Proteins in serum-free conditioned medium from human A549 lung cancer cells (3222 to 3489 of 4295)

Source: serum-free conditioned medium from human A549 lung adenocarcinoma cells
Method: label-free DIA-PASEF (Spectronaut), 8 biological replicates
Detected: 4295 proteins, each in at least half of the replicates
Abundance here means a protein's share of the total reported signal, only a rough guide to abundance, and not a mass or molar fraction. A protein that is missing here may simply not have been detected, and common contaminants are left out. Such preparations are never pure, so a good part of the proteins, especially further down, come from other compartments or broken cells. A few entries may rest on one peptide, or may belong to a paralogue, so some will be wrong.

3222. TOP1 DNA topoisomerase 1; 18 ppm, detected in 5 of 8, usual location: nucleus and nucleolus
3223. SETD3 Actin-histidine N-methyltransferase; 18 ppm, usual location: cytoplasm and nucleus
3224. OSBPL8 Oxysterol-binding protein-related protein 8; 18 ppm, detected in 6 of 8, usual location: endoplasmic reticulum and nucleus
3225. FLAD1 FAD synthase; 18 ppm, detected in 6 of 8, usual location: mitochondrion and cytoplasm
3226. ARFGAP1 ADP-ribosylation factor GTPase-activating protein 1; 18 ppm, usual location: cytoplasm and Golgi
3227. AACS Acetoacetyl-CoA synthetase; 18 ppm, detected in 6 of 8, usual location: cytoplasm and cytosol
3228. NUP155 Nuclear pore complex protein Nup155; 18 ppm, detected in 4 of 8, usual location: nucleus and nuclear pore complex
3229. ARHGAP12 Rho GTPase-activating protein 12; 18 ppm
3230. ACTR10 Actin-related protein 10; 18 ppm, usual location: cytoplasm and cytoskeleton
3231. LAMTOR5 Ragulator complex protein LAMTOR5; 18 ppm, detected in 7 of 8, usual location: lysosome and cytoplasm
3232. PRPF3 U4/U6 small nuclear ribonucleoprotein Prp3; 18 ppm, detected in 7 of 8, usual location: nucleus
3233. COG5 Conserved oligomeric Golgi complex subunit 5; 18 ppm, detected in 7 of 8, usual location: cytoplasm and cytosol
3234. VDAC1 Non-selective voltage-gated ion channel VDAC1; 18 ppm, usual location: mitochondrion and cell membrane
3235. CFAP58 Cilia- and flagella-associated protein 58; 18 ppm, detected in 5 of 8, usual location: cell projection and cilium
3236. POLR2M DNA-directed RNA polymerase II subunit GRINL1A, isoforms 4/5; 18 ppm
3237. WDR13 WD repeat-containing protein 13; 18 ppm, detected in 7 of 8, usual location: nucleus
3238. GCNT1 Beta-1,3-galactosyl-O-glycosyl-glycoprotein beta-1,6-N-acetylglucosaminyltransferase; 18 ppm, detected in 7 of 8, usual location: Golgi
3239. STX12 Syntaxin-12; 17 ppm, usual location: endosome membrane and Golgi
3240. ZFYVE16 Zinc finger FYVE domain-containing protein 16; 17 ppm, usual location: cytoplasm and early endosome membrane
3241. PAK1IP1 p21-activated protein kinase-interacting protein 1; 17 ppm, detected in 5 of 8, usual location: nucleus and nucleolus
3242. PALM Paralemmin-1; 17 ppm, usual location: cell membrane and cell projection
3243. RNF40 E3 ubiquitin-protein ligase BRE1B; 17 ppm, detected in 7 of 8, usual location: nucleus
3244. WDR36 WD repeat-containing protein 36; 17 ppm, detected in 5 of 8, usual location: nucleus and nucleolus
3245. PDLIM2 PDZ and LIM domain protein 2; 17 ppm, usual location: cytoplasm and nucleus
3246. TJP2 Tight junction protein 2; 17 ppm, detected in 7 of 8, usual location: cell junction and adherens junction
3247. TACC1 Transforming acidic coiled-coil-containing protein 1; 17 ppm, usual location: cytoplasm and nucleus
3248. PKP3 Plakophilin-3; 17 ppm, detected in 6 of 8, usual location: nucleus and cell junction
3249. ATRX Transcriptional regulator ATRX; 17 ppm, usual location: nucleus and chromosome
3250. TERF2IP Telomeric repeat-binding factor 2-interacting protein 1; 17 ppm, detected in 7 of 8, usual location: nucleus and cytoplasm
3251. GTF2E1 General transcription factor IIE subunit 1; 17 ppm, usual location: nucleus
3252. NPM3 Nucleoplasmin-3; 17 ppm, detected in 6 of 8, usual location: nucleus and nucleolus
3253. NUMB Protein numb homolog; 17 ppm, detected in 7 of 8, usual location: cell membrane and endosome membrane
3254. PXN Paxillin; 17 ppm, usual location: cytoplasm and cytoskeleton
3255. TBC1D4 TBC1 domain family member 4; 17 ppm, detected in 7 of 8, usual location: cytoplasm
3256. GABPA GA-binding protein alpha chain; 17 ppm, detected in 5 of 8, usual location: nucleus
3257. CTH Cystathionine gamma-lyase; 17 ppm, detected in 6 of 8, usual location: cytoplasm
3258. DHRS4 Dehydrogenase/reductase SDR family member 4; 17 ppm, detected in 4 of 8, usual location: peroxisome and nucleus
3259. RBM39 RNA-binding protein 39; 17 ppm, usual location: nucleus
3260. METTL1 tRNA (guanine-N(7)-)-methyltransferase; 17 ppm, detected in 7 of 8, usual location: nucleus
3261. ITCH E3 ubiquitin-protein ligase Itchy homolog; 17 ppm, usual location: cell membrane and cytoplasm
3262. ADAM23 Disintegrin and metalloproteinase domain-containing protein 23; 17 ppm, detected in 5 of 8, usual location: cell membrane and secreted
3263. ACAP2 Arf-GAP with coiled-coil, ANK repeat and PH domain-containing protein 2; 17 ppm, detected in 6 of 8, usual location: cell membrane and endosome membrane
3264. RPS27A Ubiquitin-ribosomal protein eS31 fusion protein; 17 ppm, detected in 5 of 8, usual location: cytoplasm and nucleus
3265. CCN3 CCN family member 3; 17 ppm, detected in 7 of 8, usual location: secreted and cytoplasm
3266. PDXDC1 Pyridoxal-dependent decarboxylase domain-containing protein 1; 17 ppm
3267. GSDME Gasdermin-E; 17 ppm, detected in 7 of 8, usual location: cell membrane and cytoplasm
3268. GTF2F1 General transcription factor IIF subunit 1; 17 ppm, usual location: nucleus
3269. NOSIP Nitric oxide synthase-interacting protein; 17 ppm, usual location: cytoplasm and nucleus
3270. LIPG Endothelial lipase; 17 ppm, detected in 4 of 8, usual location: secreted
3271. NELFE Negative elongation factor E; 17 ppm, usual location: nucleus and chromosome
3272. LIMD1 LIM domain-containing protein 1; 17 ppm, detected in 6 of 8, usual location: cytoplasm and nucleus
3273. BOC Brother of CDO; 17 ppm, detected in 7 of 8, usual location: cell membrane
3274. TOR1A Torsin-1A; 17 ppm, detected in 5 of 8, usual location: endoplasmic reticulum and nucleus
3275. OVOS1 Ovostatin homolog 1; 17 ppm, detected in 6 of 8, usual location: secreted
3276. FBXL18 F-box/LRR-repeat protein 18; 17 ppm
3277. ARHGAP18 Rho GTPase-activating protein 18; 17 ppm, detected in 7 of 8, usual location: cytoplasm
3278. GALNT5 Polypeptide N-acetylgalactosaminyltransferase 5; 17 ppm, detected in 6 of 8, usual location: Golgi
3279. BABAM2 BRISC and BRCA1-A complex member 2; 17 ppm, detected in 6 of 8, usual location: cytoplasm and nucleus
3280. GCFC2 Intron Large complex component GCFC2; 17 ppm, detected in 6 of 8, usual location: nucleus and nucleoplasm
3281. RBMS1 RNA-binding motif, single-stranded-interacting protein 1; 17 ppm, detected in 7 of 8, usual location: nucleus
3282. AQR RNA helicase aquarius; 17 ppm, usual location: nucleus and nucleoplasm
3283. SH2D4A SH2 domain-containing protein 4A; 17 ppm, detected in 6 of 8, usual location: cytoplasm
3284. KIF4A Chromosome-associated kinesin KIF4A; 17 ppm, usual location: nucleus and cytoplasm
3285. DNAJB6 DnaJ homolog subfamily B member 6; 17 ppm, usual location: cytoplasm and perinuclear region
3286. ATP6V1D V-type proton ATPase subunit D; 17 ppm, detected in 7 of 8, usual location: membrane and cytoplasmic vesicle
3287. WTAP Pre-mRNA-splicing regulator WTAP; 17 ppm, detected in 7 of 8, usual location: nucleus and nucleoplasm
3288. NADK2 NAD kinase 2, mitochondrial; 17 ppm, usual location: mitochondrion
3289. TMED2 Transmembrane emp24 domain-containing protein 2; 17 ppm, detected in 5 of 8, usual location: cytoplasmic vesicle membrane and cytoplasmic vesicle
3290. LAMA2 Laminin subunit alpha-2; 17 ppm, usual location: secreted and extracellular space
3291. SEPTIN8 Septin-8; 17 ppm, usual location: cytoplasm and cytoskeleton
3292. AKAP9 A-kinase anchor protein 9; 17 ppm, usual location: Golgi and cytoplasm
3293. GPALPP1 GPALPP motifs-containing protein 1; 17 ppm, detected in 5 of 8
3294. CDK12 Cyclin-dependent kinase 12; 17 ppm, usual location: nucleus
3295. RABEP1 Rab GTPase-binding effector protein 1; 16 ppm, usual location: cytoplasm and early endosome
3296. NUFIP2 FMR1-interacting protein NUFIP2; 16 ppm, usual location: nucleus and cytoplasm
3297. PPP6R1 Serine/threonine-protein phosphatase 6 regulatory subunit 1; 16 ppm, detected in 7 of 8, usual location: cytoplasm
3298. ELP2 Elongator complex protein 2; 16 ppm, usual location: cytoplasm and nucleus
3299. GLIPR2 Golgi-associated plant pathogenesis-related protein 1; 16 ppm, detected in 7 of 8, usual location: Golgi
3300. DCUN1D5 DCN1-like protein 5; 16 ppm, detected in 5 of 8, usual location: nucleus and cytoplasm
3301. ANAPC7 Anaphase-promoting complex subunit 7; 16 ppm, usual location: cytoplasm and cytoskeleton
3302. SAAL1 Protein SAAL1; 16 ppm, usual location: nucleus
3303. PIP4K2A Phosphatidylinositol 5-phosphate 4-kinase type-2 alpha; 16 ppm, detected in 7 of 8, usual location: cell membrane and nucleus
3304. IFT27 Intraflagellar transport protein 27 homolog; 16 ppm, detected in 4 of 8, usual location: cell projection and cilium
3305. NFKBIB NF-kappa-B inhibitor beta; 16 ppm, detected in 7 of 8, usual location: cytoplasm and nucleus
3306. MYH14 Myosin-14; 16 ppm
3307. CTNNBL1 Beta-catenin-like protein 1; 16 ppm, usual location: nucleus and cytoplasm
3308. SRPK1 SRSF protein kinase 1; 16 ppm, detected in 7 of 8, usual location: cytoplasm and nucleus
3309. HTRA2 Serine protease HTRA2, mitochondrial; 16 ppm, detected in 5 of 8, usual location: mitochondrion and endoplasmic reticulum
3310. RIF1 Telomere-associated protein RIF1; 16 ppm, usual location: nucleus and chromosome
3311. KANK2 KN motif and ankyrin repeat domain-containing protein 2; 16 ppm, detected in 7 of 8, usual location: cytoplasm and mitochondrion
3312. STARD7 StAR-related lipid transfer protein 7, mitochondrial; 16 ppm, detected in 4 of 8, usual location: mitochondrion
3313. FAU Ubiquitin-like FUBI-ribosomal protein eS30 fusion protein; 16 ppm, detected in 5 of 8, usual location: cytoplasm and nucleus
3314. FHOD1 FH1/FH2 domain-containing protein 1; 16 ppm, usual location: cytoplasm and cytoskeleton
3315. RRP1B Ribosomal RNA processing protein 1 homolog B; 16 ppm, detected in 7 of 8, usual location: nucleus and nucleolus
3316. FLNC Filamin-C; 16 ppm, usual location: cytoplasm and membrane
3317. NUB1 NEDD8 ultimate buster 1; 16 ppm, usual location: nucleus
3318. TRAPPC2L Trafficking protein particle complex subunit 2-like protein; 16 ppm, detected in 7 of 8, usual location: cytoplasm and perinuclear region
3319. SCAMP1 Secretory carrier-associated membrane protein 1; 16 ppm, usual location: Golgi and recycling endosome membrane
3320. ACTN2 Alpha-actinin-2; 16 ppm, detected in 6 of 8, usual location: cytoplasm and myofibril
3321. SHBG Sex hormone-binding globulin; 16 ppm, detected in 4 of 8, usual location: secreted
3322. SRSF5 Serine/arginine-rich splicing factor 5; 16 ppm, detected in 4 of 8, usual location: nucleus
3323. NXT2 NTF2-related export protein 2; 16 ppm, detected in 5 of 8, usual location: nucleus and cytoplasm
3324. PPM1F Protein phosphatase 1F; 16 ppm, detected in 7 of 8
3325. RAB5B Ras-related protein Rab-5B; 16 ppm, usual location: cell membrane and early endosome membrane
3326. MOV10 Helicase MOV-10; 16 ppm, usual location: cytoplasm and p-body
3327. PKIG cAMP-dependent protein kinase inhibitor gamma; 16 ppm, detected in 5 of 8
3328. ATL3 Atlastin-3; 16 ppm, usual location: endoplasmic reticulum
3329. ECI2 Enoyl-CoA delta isomerase 2; 16 ppm, detected in 4 of 8, usual location: mitochondrion and peroxisome
3330. EHD4 EH domain-containing protein 4; 16 ppm, detected in 6 of 8, usual location: early endosome membrane and recycling endosome membrane
3331. GCC2 GRIP and coiled-coil domain-containing protein 2; 16 ppm, usual location: cytoplasm and Golgi
3332. DIP2B Disco-interacting protein 2 homolog B; 16 ppm, usual location: cell projection and dendrite
3333. SFSWAP Splicing factor, suppressor of white-apricot homolog; 16 ppm, detected in 6 of 8, usual location: nucleus
3334. RBM4 RNA-binding protein 4; 16 ppm, usual location: nucleus and nucleolus
3335. MSH6 DNA mismatch repair protein Msh6; 16 ppm, usual location: nucleus and chromosome
3336. GNB4 Guanine nucleotide-binding protein subunit beta-4; 16 ppm, detected in 6 of 8
3337. SF3B5 Splicing factor 3B subunit 5; 16 ppm, usual location: nucleus
3338. PICALM Phosphatidylinositol-binding clathrin assembly protein; 16 ppm, usual location: cell membrane and membrane
3339. UEVLD Ubiquitin-conjugating enzyme E2 variant 3; 16 ppm, detected in 7 of 8
3340. UBAC1 Ubiquitin-associated domain-containing protein 1; 16 ppm, detected in 6 of 8, usual location: cytoplasm
3341. ERF ETS domain-containing transcription factor ERF; 16 ppm, detected in 6 of 8, usual location: nucleus
3342. LARS2 Leucine--tRNA ligase, mitochondrial; 16 ppm, detected in 7 of 8, usual location: mitochondrion
3343. STAMBPL1 AMSH-like protease; 16 ppm, detected in 6 of 8
3344. CTHRC1 Collagen triple helix repeat-containing protein 1; 16 ppm, detected in 6 of 8, usual location: secreted and extracellular space
3345. ZC3HC1 Zinc finger C3HC-type protein 1; 16 ppm, detected in 6 of 8, usual location: nucleus
3346. PDZD11 PDZ domain-containing protein 11; 16 ppm, usual location: secreted and cytoplasm
3347. TSR2 Pre-rRNA-processing protein TSR2 homolog; 16 ppm, detected in 6 of 8
3348. LANCL2 LanC-like protein 2; 16 ppm, usual location: nucleus and cytoplasm
3349. GTF2B Transcription initiation factor IIB; 16 ppm, detected in 7 of 8, usual location: nucleus and chromosome
3350. EXOSC10 Exosome complex component 10; 16 ppm, detected in 7 of 8, usual location: cytoplasm and nucleus
3351. BET1 BET1 homolog; 16 ppm, detected in 6 of 8, usual location: endoplasmic reticulum and Golgi
3352. GRIPAP1 GRIP1-associated protein 1; 16 ppm, usual location: early endosome membrane and recycling endosome membrane
3353. CXCL16 C-X-C motif chemokine 16; 16 ppm, detected in 7 of 8, usual location: cell membrane and secreted
3354. NME7 Nucleoside diphosphate kinase homolog 7; 16 ppm, detected in 5 of 8, usual location: cytoplasm and cytoskeleton
3355. YTHDF2 YTH domain-containing family protein 2; 16 ppm, detected in 6 of 8, usual location: cytoplasm and cytosol
3356. STAT2 Signal transducer and activator of transcription 2; 16 ppm, detected in 5 of 8, usual location: cytoplasm and nucleus
3357. FAM120A Constitutive coactivator of PPAR-gamma-like protein 1; 16 ppm, usual location: cytoplasm and cell membrane
3358. ENDOD1 Endonuclease domain-containing 1 protein; 15 ppm, detected in 6 of 8, usual location: secreted
3359. IRS2 Insulin receptor substrate 2; 15 ppm, usual location: cytoplasm and cytosol
3360. PYCR1 Pyrroline-5-carboxylate reductase 1, mitochondrial; 15 ppm, detected in 7 of 8, usual location: mitochondrion
3361. ZNF326 DBIRD complex subunit ZNF326; 15 ppm, usual location: nucleus
3362. AEBP1 Adipocyte enhancer-binding protein 1; 15 ppm, detected in 5 of 8, usual location: secreted and cytoplasm
3363. MCEE Methylmalonyl-CoA epimerase, mitochondrial; 15 ppm, detected in 4 of 8, usual location: mitochondrion
3364. ERCC6L DNA excision repair protein ERCC-6-like; 15 ppm, detected in 7 of 8, usual location: chromosome and centromere
3365. RBBP6 E3 ubiquitin-protein ligase RBBP6; 15 ppm, usual location: nucleus and nucleolus
3366. PMPCA Mitochondrial-processing peptidase subunit alpha; 15 ppm, detected in 6 of 8, usual location: mitochondrion
3367. OLFM2 Noelin-2; 15 ppm, detected in 7 of 8, usual location: secreted and synapse
3368. CCAR1 Cell division cycle and apoptosis regulator protein 1; 15 ppm, usual location: cytoplasm and perinuclear region
3369. TAB1 TGF-beta-activated kinase 1 and MAP3K7-binding protein 1; 15 ppm, detected in 6 of 8, usual location: cytoplasm and cytosol
3370. SPEN Msx2-interacting protein; 15 ppm, usual location: nucleus
3371. METTL26 Methyltransferase-like 26; 15 ppm
3372. ADD3 Gamma-adducin; 15 ppm, usual location: cytoplasm and cytoskeleton
3373. FLVCR1 Choline/ethanolamine transporter FLVCR1; 15 ppm, usual location: cell membrane and mitochondrion
3374. C1orf122 Uncharacterized protein C1orf122; 15 ppm, detected in 7 of 8
3375. CTBP2 C-terminal-binding protein 2; 15 ppm, usual location: nucleus and synapse
3376. CHM Rab proteins geranylgeranyltransferase component A 1; 15 ppm, detected in 7 of 8, usual location: cytoplasm and cytosol
3377. RPP40 Ribonuclease P protein subunit p40; 15 ppm, detected in 7 of 8, usual location: nucleus and nucleolus
3378. EHMT1 Histone-lysine N-methyltransferase EHMT1; 15 ppm, detected in 7 of 8, usual location: nucleus and chromosome
3379. SEMA3E Semaphorin-3E; 15 ppm, usual location: secreted
3380. GGA3 ADP-ribosylation factor-binding protein GGA3; 15 ppm, detected in 7 of 8, usual location: Golgi and endosome membrane
3381. RNF181 E3 ubiquitin-protein ligase RNF181; 15 ppm, detected in 6 of 8
3382. JMJD8 JmjC domain-containing protein 8; 15 ppm, usual location: endoplasmic reticulum and cytoplasm
3383. SLAIN2 SLAIN motif-containing protein 2; 15 ppm, detected in 6 of 8, usual location: cytoplasm and cytoskeleton
3384. RHOG Rho-related GTP-binding protein RhoG; 15 ppm, usual location: cell membrane
3385. COMMD2 COMM domain-containing protein 2; 15 ppm, detected in 7 of 8, usual location: cytoplasm
3386. RBM33 RNA-binding protein 33; 15 ppm, detected in 6 of 8, usual location: nucleus and cytoplasm
3387. FKBP5 Peptidyl-prolyl cis-trans isomerase FKBP5; 15 ppm, usual location: cytoplasm and nucleus
3388. AKT1S1 Proline-rich AKT1 substrate 1; 15 ppm, detected in 7 of 8, usual location: cytoplasm and cytosol
3389. PPP1R2 Protein phosphatase inhibitor 2; 15 ppm
3390. RAMAC RNA guanine-N7 methyltransferase activating subunit; 15 ppm, detected in 6 of 8, usual location: nucleus
3391. CARMIL1 F-actin-uncapping protein LRRC16A; 15 ppm, detected in 6 of 8, usual location: cytoplasm and cytoskeleton
3392. AFDN Afadin; 15 ppm, usual location: cell junction and adherens junction
3393. DEK Protein DEK; 15 ppm, usual location: nucleus
3394. MMP15 Matrix metalloproteinase-15; 15 ppm, detected in 6 of 8, usual location: membrane
3395. INPPL1 Phosphatidylinositol 3,4,5-trisphosphate 5-phosphatase 2; 15 ppm, detected in 6 of 8, usual location: cytoplasm and cytosol
3396. PDS5A Sister chromatid cohesion protein PDS5 homolog A; 15 ppm, usual location: nucleus
3397. ACSL3 Fatty acid CoA ligase Acsl3; 15 ppm, detected in 5 of 8, usual location: mitochondrion and peroxisome
3398. PALM2AKAP2 PALM2-AKAP2 fusion protein; 15 ppm, detected in 5 of 8, usual location: apical cell membrane
3399. GSK3B Glycogen synthase kinase-3 beta; 15 ppm, usual location: cytoplasm and nucleus
3400. DYNLT1 Dynein light chain Tctex-type 1; 15 ppm, usual location: Golgi and cytoplasm
3401. LBH Protein LBH; 15 ppm, detected in 6 of 8, usual location: nucleus and cytoplasm
3402. FHIT Bis(5'-adenosyl)-triphosphatase; 15 ppm, detected in 4 of 8, usual location: cytoplasm and mitochondrion
3403. RTF1 RNA polymerase-associated protein RTF1 homolog; 15 ppm, usual location: nucleus and nucleoplasm
3404. TUBB2B Tubulin beta-2B chain; 15 ppm, detected in 6 of 8, usual location: cytoplasm and cytoskeleton
3405. DVL2 Segment polarity protein dishevelled homolog DVL-2; 15 ppm, detected in 7 of 8, usual location: cell membrane and cytoplasm
3406. H6PD GDH/6PGL endoplasmic bifunctional protein; 15 ppm, detected in 6 of 8, usual location: endoplasmic reticulum
3407. MLKL Mixed lineage kinase domain-like protein; 15 ppm, detected in 6 of 8, usual location: cytoplasm and cell membrane
3408. GON7 EKC/KEOPS complex subunit GON7; 15 ppm, usual location: nucleus
3409. CD99 CD99 antigen; 15 ppm, detected in 6 of 8, usual location: membrane
3410. GATAD2A Transcriptional repressor p66-alpha; 15 ppm, detected in 5 of 8, usual location: nucleus and chromosome
3411. TBC1D23 TBC1 domain family member 23; 15 ppm, usual location: Golgi and cytoplasmic vesicle
3412. PHACTR4 Phosphatase and actin regulator 4; 15 ppm, usual location: cytoplasm and cell projection
3413. RPS24 Small ribosomal subunit protein eS24; 15 ppm, usual location: cytoplasm and nucleus
3414. NDE1 Nuclear distribution protein nudE homolog 1; 15 ppm, usual location: cytoplasm and cytoskeleton
3415. GPX4 Phospholipid hydroperoxide glutathione peroxidase GPX4; 15 ppm, detected in 5 of 8, usual location: mitochondrion and cytoplasm
3416. COX4I1 Cytochrome c oxidase subunit 4 isoform 1, mitochondrial; 15 ppm, detected in 5 of 8, usual location: mitochondrion
3417. RNF20 E3 ubiquitin-protein ligase BRE1A; 15 ppm, usual location: nucleus
3418. GPD1L Glycerol-3-phosphate dehydrogenase 1-like protein; 15 ppm, detected in 5 of 8, usual location: cytoplasm
3419. HOOK3 Protein Hook homolog 3; 15 ppm, usual location: cytoplasm and cytoskeleton
3420. ANKRD13A Ankyrin repeat domain-containing protein 13A; 15 ppm, detected in 5 of 8, usual location: cell membrane and late endosome
3421. CDC40 Pre-mRNA-processing factor 17; 15 ppm, detected in 7 of 8, usual location: nucleus
3422. DDI2 Protein DDI1 homolog 2; 15 ppm, detected in 6 of 8, usual location: cytoplasm and cytosol
3423. BAG2 BAG family molecular chaperone regulator 2; 15 ppm
3424. STX5 Syntaxin-5; 14 ppm, detected in 5 of 8, usual location: endoplasmic reticulum and Golgi
3425. CYB5R2 NADH-cytochrome b5 reductase 2; 14 ppm, detected in 7 of 8
3426. RAB8A Ras-related protein Rab-8A; 14 ppm, detected in 5 of 8, usual location: cell membrane and Golgi
3427. IGSF3 Immunoglobulin superfamily member 3; 14 ppm, usual location: membrane
3428. TBC1D13 TBC1 domain family member 13; 14 ppm, detected in 5 of 8, usual location: membrane and cytoplasm
3429. MZT2B/MZT2A Mitotic-spindle organizing protein 2B; 14 ppm, detected in 5 of 8, usual location: cytoplasm and cytoskeleton
3430. LARP4B La-related protein 4B; 14 ppm, usual location: cytoplasm and cytosol
3431. CSTF2T Cleavage stimulation factor subunit 2 tau variant; 14 ppm, detected in 7 of 8, usual location: nucleus
3432. ABRAXAS1 BRCA1-A complex subunit Abraxas 1; 14 ppm, detected in 4 of 8, usual location: nucleus
3433. SHOC2 Leucine-rich repeat protein SHOC-2; 14 ppm, detected in 7 of 8, usual location: cytoplasm and nucleus
3434. TPRKB EKC/KEOPS complex subunit TPRKB; 14 ppm, usual location: cytoplasm and cytosol
3435. MAN1A2 Mannosyl-oligosaccharide 1,2-alpha-mannosidase IB; 14 ppm, usual location: Golgi
3436. STK39 STE20/SPS1-related proline-alanine-rich protein kinase; 14 ppm, detected in 5 of 8, usual location: cytoplasm and nucleus
3437. NECAP1 Adaptin ear-binding coat-associated protein 1; 14 ppm, detected in 4 of 8, usual location: cytoplasmic vesicle and clathrin-coated vesicle membrane
3438. ADNP Activity-dependent neuroprotector homeobox protein; 14 ppm, detected in 6 of 8, usual location: nucleus and chromosome
3439. TXLNG Gamma-taxilin; 14 ppm, detected in 7 of 8, usual location: nucleus and cytoplasm
3440. SLC31A1 High affinity copper uptake protein 1; 14 ppm, detected in 7 of 8, usual location: cell membrane and early endosome membrane
3441. RBM28 RNA-binding protein 28; 14 ppm, detected in 5 of 8, usual location: nucleus and nucleolus
3442. CCDC86 Coiled-coil domain-containing protein 86; 14 ppm, usual location: nucleus and chromosome
3443. PHB2 Prohibitin-2; 14 ppm, usual location: mitochondrion and cytoplasm
3444. GMPPA Mannose-1-phosphate guanylyltransferase regulatory subunit alpha; 14 ppm, detected in 7 of 8, usual location: cytoplasm
3445. EXOC5 Exocyst complex component 5; 14 ppm, detected in 6 of 8, usual location: cytoplasm and midbody
3446. RUFY1 RUN and FYVE domain-containing protein 1; 14 ppm, detected in 6 of 8, usual location: early endosome membrane
3447. WDR11 WD repeat-containing protein 11; 14 ppm, detected in 5 of 8, usual location: cytoplasm and cytoskeleton
3448. STAU1 Double-stranded RNA-binding protein Staufen homolog 1; 14 ppm, usual location: cytoplasm and rough endoplasmic reticulum
3449. MEA1 Male-enhanced antigen 1; 14 ppm, detected in 5 of 8
3450. BCL10 B-cell lymphoma/leukemia 10; 14 ppm, detected in 6 of 8, usual location: cytoplasm and perinuclear region
3451. BYSL Bystin; 14 ppm, usual location: cytoplasm and nucleus
3452. SUGP1 SURP and G-patch domain-containing protein 1; 14 ppm, detected in 7 of 8, usual location: nucleus
3453. PML Protein PML; 14 ppm, detected in 7 of 8, usual location: nucleus and nucleoplasm
3454. CHST10 Carbohydrate sulfotransferase 10; 14 ppm, detected in 7 of 8, usual location: Golgi
3455. VDAC2 Non-selective voltage-gated ion channel VDAC2; 14 ppm, detected in 7 of 8, usual location: mitochondrion and membrane
3456. TOX4 TOX high mobility group box family member 4; 14 ppm, detected in 7 of 8, usual location: nucleus and chromosome
3457. RRAS2 Ras-related protein R-Ras2; 14 ppm, detected in 6 of 8, usual location: cell membrane and Golgi
3458. ARFGEF2 Brefeldin A-inhibited guanine nucleotide-exchange protein 2; 14 ppm, detected in 7 of 8, usual location: cytoplasm and membrane
3459. UBXN4 UBX domain-containing protein 4; 14 ppm, detected in 5 of 8, usual location: endoplasmic reticulum and nucleus
3460. SDK2 Protein sidekick-2; 14 ppm, detected in 7 of 8, usual location: cell membrane and synapse
3461. PTPN6 Tyrosine-protein phosphatase non-receptor type 6; 14 ppm, detected in 7 of 8, usual location: cytoplasm and nucleus
3462. ATP2B4 Plasma membrane calcium-transporting ATPase 4; 14 ppm, detected in 6 of 8, usual location: cell membrane and cell projection
3463. TSFM Elongation factor Ts, mitochondrial; 14 ppm, detected in 6 of 8, usual location: mitochondrion
3464. TACC3 Transforming acidic coiled-coil-containing protein 3; 14 ppm, detected in 7 of 8, usual location: cytoplasm and cytoskeleton
3465. SAP18 Histone deacetylase complex subunit SAP18; 14 ppm, detected in 6 of 8, usual location: nucleus and cytoplasm
3466. ZNF579 Zinc finger protein 579; 14 ppm, detected in 7 of 8, usual location: nucleus
3467. EML1 Echinoderm microtubule-associated protein-like 1; 14 ppm, usual location: cytoplasm and perinuclear region
3468. DPCD Protein DPCD; 14 ppm, detected in 4 of 8
3469. NUP107 Nuclear pore complex protein Nup107; 14 ppm, detected in 6 of 8, usual location: nucleus and nuclear pore complex
3470. ARHGEF7 Rho guanine nucleotide exchange factor 7; 14 ppm, detected in 5 of 8, usual location: cell junction and focal adhesion
3471. RBM26 RNA-binding protein 26; 14 ppm, detected in 6 of 8
3472. PTPN2 Tyrosine-protein phosphatase non-receptor type 2; 14 ppm, detected in 4 of 8, usual location: endoplasmic reticulum and nucleus
3473. NOL6 Nucleolar protein 6; 14 ppm, detected in 6 of 8, usual location: nucleus and nucleolus
3474. SVIL Supervillin; 14 ppm, usual location: cell membrane and cytoplasm
3475. UTP20 Small subunit processome component 20 homolog; 14 ppm, detected in 4 of 8, usual location: nucleus and nucleolus
3476. RABEP2 Rab GTPase-binding effector protein 2; 14 ppm, detected in 7 of 8, usual location: cytoplasm and early endosome
3477. THOC3 THO complex subunit 3; 14 ppm, usual location: nucleus
3478. SPECC1 Cytospin-B; 14 ppm, usual location: nucleus and membrane
3479. PPP1R10 Serine/threonine-protein phosphatase 1 regulatory subunit 10; 14 ppm, usual location: nucleus and chromosome
3480. STOML2 Stomatin-like protein 2, mitochondrial; 14 ppm, detected in 7 of 8, usual location: cell membrane and mitochondrion
3481. TPBG Trophoblast glycoprotein; 14 ppm, detected in 6 of 8, usual location: cell membrane
3482. STAT5A/STAT5B Signal transducer and activator of transcription 5A; 14 ppm, detected in 7 of 8, usual location: cytoplasm and nucleus
3483. CPNE8 Copine-8; 14 ppm, detected in 7 of 8
3484. NTPCR Cancer-related nucleoside-triphosphatase; 14 ppm, detected in 4 of 8
3485. SPART Spartin; 14 ppm, usual location: cytoplasm and midbody
3486. NXF1 Nuclear RNA export factor 1; 14 ppm, detected in 6 of 8, usual location: nucleus and nucleoplasm
3487. SULT1A1 Sulfotransferase 1A1; 14 ppm, detected in 4 of 8, usual location: cytoplasm
3488. ACVR1 Activin receptor type-1; 14 ppm, detected in 5 of 8, usual location: membrane
3489. NPR3 Atrial natriuretic peptide receptor 3; 14 ppm, usual location: cell membrane